# CAMPLR22A2D_LOCUS123, Genome assembly chromosome: II in Triticum aestivum

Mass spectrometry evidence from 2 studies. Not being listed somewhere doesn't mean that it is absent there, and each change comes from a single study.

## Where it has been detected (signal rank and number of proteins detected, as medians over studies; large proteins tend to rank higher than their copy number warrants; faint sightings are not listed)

• root; no. 530 of 6100 (1 study)
• sourdough bread (microbial community with Triticum aestivum); no. 980 of 1800 (1 study)
• yeast bread (Triticum aestivum with Saccharomyces cerevisiae); no. 910 of 1400 (1 study)
• sourdough (microbial community with Triticum aestivum); no. 1400 of 2500 (1 study)